Title: GLN1-2, Glutamine synthetase cytosolic isozyme 1-2, Arabidopsis thaliana [Q8LCE1]

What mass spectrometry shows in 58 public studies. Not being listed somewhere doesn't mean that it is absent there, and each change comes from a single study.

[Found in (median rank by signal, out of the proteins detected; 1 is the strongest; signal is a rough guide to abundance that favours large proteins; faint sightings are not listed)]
- leaf epidermis (Arabidopsis thaliana with Fusarium graminearum); #250 of 3600 (1 study)
- seedling (Arabidopsis thaliana with Actinacidiphila cocklensis); #230 of 2400 (1 study)
- leaf epidermis; #310 of 3700 (1 study)
- leaf; #270 of 2500 (13 studies, middle half 190 to 350)
- seedling (Arabidopsis thaliana with Actinacidiphila bryophytorum); #270 of 2400 (1 study)
- root; #420 of 4800 (7 studies, 69 to 1700)
- whole plant; #430 of 4600 (5 studies, 200 to 1000)
- seedling; #420 of 3800 (17 studies, middle half 140 to 600)
- rosette; #480 of 2500 (5 studies, 190 to 950)
- leaf trichomes; #360 of 940 (1 study)
- shoot; #950 of 4100 (6 studies, 350 to 2800)

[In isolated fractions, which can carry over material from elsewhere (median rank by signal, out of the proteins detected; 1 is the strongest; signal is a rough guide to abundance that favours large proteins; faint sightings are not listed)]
- leaf, ammonium sulfate fraction; #66 of 1300 (1 study)
- leaf, apoplastic fluid; #120 of 1300 (1 study)
- leaf, membranes; #170 of 2600 (1 study)
- root, plasma membrane; #330 of 4800 (1 study)
- leaf, cell wall; #250 of 2300 (1 study)
- cotyledon, soluble fraction; #380 of 1800 (1 study)
- leaf apoplast, apoplastic fluid; #460 of 1800 (1 study)
- hypocotyl, cytosol; #720 of 2900 (1 study)

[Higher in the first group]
- chromatin-enriched fraction of 5-day-old etiolated Arabidopsis thaliana Col-0 seedling shoots; low phosphate with jasmonic acid vs control medium: 26× (n=3)
- leaves of 28-day-old Arabidopsis thaliana plants; pNHP1 line vs wild type: 1.6× (n=3)
- leaves of 28-day-old Arabidopsis thaliana plants; pNHP2 line vs wild type: 1.8× (n=3)
- wild-type Arabidopsis thaliana seedlings; heat acclimation (37 °C, 4.5 h) vs control 22 °C, wild type: 2.3× (n=3)
- rof1 rof2 double mutant Arabidopsis thaliana seedlings vs wild-type Arabidopsis thaliana seedlings; rof1 rof2 double mutant vs wild type, both at 22 °C: 2.4× (n=3)
- Arabidopsis thaliana cell suspension cultures; light-grown vs dark-grown: 5.9× (n=4)
- Arabidopsis thaliana Col-0 plants; nitrogen starvation vs control with nitrogen: 2.4× (n=4)
- Arabidopsis thaliana plants; nitrogen starvation vs control with nitrogen, in atg7 knockout: 2.6× (n=4)
- Arabidopsis thaliana plants; carbon starvation vs control with carbon, in atg8 nine-gene mutant: 1.5× (n=4)
- Arabidopsis thaliana plants; nitrogen starvation vs control with nitrogen, in atg8 nine-gene mutant: 2.3× (n=4)

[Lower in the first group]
- leaves of 5-week-old Arabidopsis thaliana Col-0 plants; 8 h high light vs normal light: 1.6× (n=4)
- apoplastic fluid from leaves of Arabidopsis thaliana; Albugo candida Nc2 infection (10 days) vs uninfected: 2.8× (n=3)
- seedlings of Arabidopsis thaliana Col-0; gun1-101 clpc1 double mutant (20 days) vs wild type (11 days): 1.6× (n=3)

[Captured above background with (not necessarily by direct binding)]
- anti-GFP pull-downs from three-week-old Arabidopsis thaliana plants; SWP73B-YFP pull-down vs YFP-only control: 2.4× (n=6)
- streptavidin pull-downs from 7-day-old Arabidopsis thaliana seedlings expressing TurboID-Venus-ROP6 vs streptavidin pull-downs from 7-day-old Arabidopsis thaliana seedlings expressing TurboID-YFP; TurboID-ROP6 pull-down vs TurboID-YFP alone, both IAA-treated: quantified only in ROP6 IAA (n=3)